Title: Cerebrum positive-mode lipids in sulfatide-deficient versus control mice on a Trem2 knockout background

All animals here lack Trem2, a microglial receptor needed for disease-associated microglial activation. Against this background, cerebroside sulfotransferase, the enzyme that makes sulfatide from galactosylceramide, was deleted in adult oligodendrocytes with a Plp1-CreERT driver. Cre-negative Trem2 knockout mice were the controls. Female cerebrum was analysed by positive-mode shotgun lipidomics.

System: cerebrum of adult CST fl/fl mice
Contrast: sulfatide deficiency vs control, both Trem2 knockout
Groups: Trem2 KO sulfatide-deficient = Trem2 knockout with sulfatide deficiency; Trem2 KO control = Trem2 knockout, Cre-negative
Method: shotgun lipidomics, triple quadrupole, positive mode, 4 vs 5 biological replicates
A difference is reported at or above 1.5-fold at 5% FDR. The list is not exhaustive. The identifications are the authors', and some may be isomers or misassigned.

Of 72 compounds tested, none was higher and 8 lower in “Trem2 KO sulfatide-deficient” than in “Trem2 KO control”.

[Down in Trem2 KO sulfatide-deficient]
metabolite	fold change	replicates agreeing
HexCer 18:1;O2/22:1	2×	4/4
HexCer 18:1;O2/24:2	1.9×	4/4
PC 18:0/20:1 or PC P-18:1/22:6	1.8×	4/4
HexCer 18:1;O2/21:0;O	1.8×	4/4
HexCer 18:1;O2/22:2;O	1.8×	4/4
HexCer 18:1;O2/25:1;O or HexCer 18:1;O2/26:0	1.6×	4/4
HexCer 18:1;O2/25:1 or HexCer 18:1;O2/24:2;O	1.6×	4/4
HexCer 18:1;O2/24:1	1.6×	4/4

The decreases are concentrated in hexosylceramides, including very-long-chain and hydroxylated species. Loss of this myelin lipid class therefore does not require Trem2. Only female cerebrum was sampled.